**PC O-35:3**

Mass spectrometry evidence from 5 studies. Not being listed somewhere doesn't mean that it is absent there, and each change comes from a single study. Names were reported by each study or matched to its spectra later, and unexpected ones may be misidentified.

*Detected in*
blood plasma (Homo sapiens) — 2 studies
MIA PaCa-2 cells (Homo sapiens) — 1 study
blood plasma (Mus musculus) — 1 study
lung (Mus musculus) — 1 study